# Gdi2 Rab GDP dissociation inhibitor beta in Rattus norvegicus

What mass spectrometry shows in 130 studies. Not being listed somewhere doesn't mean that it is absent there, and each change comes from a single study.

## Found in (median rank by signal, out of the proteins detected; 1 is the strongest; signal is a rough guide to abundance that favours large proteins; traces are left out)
* RCS cells  #50 of 3400 (1 study)
* INS-1 cells  #63 of 5000 (1 study)
* INS-1 832/13 cells  #59 of 3200 (1 study)
* INS-1E cells  #94 of 6300 (2 studies, 71 to 120)
* oligodendrocyte precursor cells  #73 of 3400 (1 study)
* lung  #96 of 5100 (3 studies, 65 to 170)
* cardiac fibroblasts  #71 of 2800 (1 study)
* cortical neurons  #82 of 3300 (2 studies, 62 to 100)
* astrocytes  #70 of 2200 (2 studies, 63 to 76)
* bone marrow mesenchymal stromal cells  #130 of 7300 (1 study)
* NR8383 cells  #94 of 3700 (2 studies, 86 to 100)
* ovary  #78 of 2400 (1 study)
* thymus  #110 of 3800 (1 study)
* trigeminal ganglion  #120 of 4800 (1 study)
* heart primordium  #170 of 7200 (1 study)
* cardiomyocyte-neuron co-culture  #100 of 2500 (1 study)
* NR8383 macrophages  #78 of 1300 (1 study)
* brain  #130 of 3200 (9 studies, middle half 120 to 210)
* left atrium  #180 of 5600 (1 study)
* medial amygdala  #170 of 4500 (1 study)
* right atrium  #200 of 5700 (1 study)
* prostate  #160 of 3900 (1 study)
* kidney  #170 of 4000 (6 studies, 140 to 280)
* primitive heart tube  #230 of 7100 (1 study)
* nucleus accumbens  #210 of 5900 (2 studies, 86 to 340)
* spleen  #140 of 2600 (1 study)
* cerebellar white matter  #200 of 4900 (1 study)
* cochlea  #130 of 2000 (1 study)
* hippocampus  #200 of 4000 (11 studies, middle half 160 to 270)
* spinal cord  #230 of 5500 (4 studies, 130 to 520)
* C6 cells  #110 of 1100 (2 studies, 70 to 140)
* neurointermediate lobe of pituitary  #280 of 7400 (2 studies, 230 to 330)
* testis  #190 of 3000 (4 studies, 130 to 280)
* left ventricle  #260 of 5400 (1 study)
* colon  #150 of 1800 (1 study)
* medial prefrontal cortex  #240 of 4500 (1 study)
* Sertoli cells  #240 of 4400 (1 study)
* cardiomyocytes  #230 of 3500 (4 studies, 110 to 460)
* lateral septum  #250 of 3800 (1 study)
* cerebellum molecular layer  #320 of 5100 (1 study)
* right ventricle  #250 of 3200 (2 studies, 230 to 280)
* neocortex  #260 of 3300 (1 study)
* cultured neuronal cells  #380 of 6300 (1 study)
* submandibular gland  #340 of 4700 (1 study)
* retina  #120 of 520 (2 studies, 93 to 140)
* heart ventricle  #240 of 2100 (1 study)
* kidney tubules  #410 of 5900 (1 study)
* skeletal muscle  #270 of 2600 (2 studies, 240 to 300)
* urine  #240 of 1900 (1 study)
* frontal cortex  #450 of 5800 (2 studies, 240 to 670)
* heart left ventricle  #340 of 3300 (5 studies, 230 to 930)
* saliva  #120 of 360 (1 study)
* liver  #340 of 3000 (14 studies, middle half 260 to 370)
* skin  #170 of 780 (1 study)
* spermatids  #400 of 4200 (1 study)
* glomerulus  #500 of 6200 (1 study)
* plantaris muscle  #230 of 1100 (1 study)
* cerebrospinal fluid  #220 of 990 (1 study)
* biotube graft  #280 of 1600 (1 study)
* spermatocytes  #470 of 4300 (1 study)
* spinal dorsal horn  #300 of 1700 (1 study)
* heart  #330 of 2100 (14 studies, middle half 280 to 470)
* PC12 cells  #450 of 3600 (3 studies, 92 to 630)
* muscle  #310 of 1400 (1 study)
* liver microtissues  #270 of 880 (1 study)
* visual cortex  #410 of 1900 (1 study)
* gastrocnemius muscle  #190 of 400 (1 study)
* tibialis anterior muscle  #270 of 640 (1 study)
* cerebral cortex  #700 of 3900 (1 study)
* primary hepatocytes  #540 of 2200 (1 study)
* periodontal ligament  #300 of 600 (1 study)
* bronchoalveolar lavage fluid  #300 of 470 (1 study)
* ependymal cells  #500 of 1100 (1 study)
* R28 cells  #1000 of 4200 (1 study)
* atrial cardiomyocytes  #1500 of 4400 (1 study)

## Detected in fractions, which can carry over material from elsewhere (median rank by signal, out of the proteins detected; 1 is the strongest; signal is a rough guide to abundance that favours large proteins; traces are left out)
* INS-1E cells, cytoplasm  #52 of 6800 (1 study)
* prefrontal cortex, cytosol  #32 of 1200 (2 studies)
* outer renal cortex, depleted of abundant proteins  #60 of 1500 (1 study)
* juxtamedullary renal cortex, depleted of abundant proteins  #61 of 1500 (1 study)
* prefrontal cortex, synaptosol  #58 of 850 (1 study)
* cultured neurons, membranes  #110 of 2300 (1 study)
* NR8383 cells, culture medium  #51 of 450 (1 study)
* neonatal ventricular myocytes, culture medium  #63 of 620 (1 study)
* NR8383 macrophages, culture medium  #69 of 540 (1 study)
* cultured neuronal cells, culture medium  #170 of 2900 (1 study)
* C6 cells, culture medium  #88 of 630 (1 study)
* striatum, membranes  #200 of 2400 (1 study)
* frontal cortex, synaptosomes  #360 of 6700 (1 study)
* PC12 cells, culture medium  #180 of 1600 (2 studies, 140 to 220)
* prefrontal cortex, non-synaptic mitochondria  #150 of 960 (1 study)
* prefrontal cortex, synaptosomes  #220 of 1800 (1 study)
* hippocampus, synaptoneurosomes  #330 of 3800 (1 study)
* L6 myoblasts, membranes  #570 of 6200 (1 study)
* hippocampus, synaptosomes  #360 of 2100 (1 study)
* right ventricle, mitochondria  #470 of 2500 (1 study)
* liver, microsomes  #710 of 5400 (1 study)
* cardiomyocytes, membranes and myofilaments  #370 of 1500 (1 study)
* INS-1E cells, membranes  #2300 of 9300 (1 study)

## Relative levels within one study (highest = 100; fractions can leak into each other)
* fractions of INS-1E cells: cytoplasm 100, whole 29, membranes 1, nucleus 1

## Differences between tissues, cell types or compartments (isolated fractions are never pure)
* synaptic vesicle fraction vs synaptosome fraction — Rattus norvegicus brain — 15× lower (n=3)
* brain vs liver — Rattus norvegicus — 1.8× higher (n=3)
* cytoplasm vs total lysate — Rattus norvegicus INS-1E cells — 2.5× higher (n=3)
* membrane fraction vs total lysate — Rattus norvegicus INS-1E cells — 31× lower (n=3)
* nucleus vs total lysate — Rattus norvegicus INS-1E cells — 36× lower (n=3)
* kidney vs liver — Rattus norvegicus — 1.6× higher (n=3)
* liver vs brain — Rattus norvegicus — 2.1× lower (n=8, technical repeats)
* leg muscle vs kidney — Rattus norvegicus — 1.8× lower (n=4)
* testis vs kidney — Rattus norvegicus — 1.7× lower (n=4)